F24G16.140 (Uncharacterized protein F24G16.140), Arabidopsis thaliana

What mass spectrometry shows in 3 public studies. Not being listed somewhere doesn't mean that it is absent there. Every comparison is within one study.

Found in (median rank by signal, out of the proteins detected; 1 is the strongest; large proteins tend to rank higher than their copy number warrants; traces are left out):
seed: rank 4200 of 7800 (1 study)

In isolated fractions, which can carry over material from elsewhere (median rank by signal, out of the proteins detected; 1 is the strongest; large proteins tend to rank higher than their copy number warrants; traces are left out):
leaf, ammonium sulfate fraction: rank 390 of 1300 (1 study)

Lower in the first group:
imbibed (48 h) vs after-ripened seeds, monosomal fraction, in seeds of Arabidopsis thaliana accession Cvi-0: 3.2x (n=3)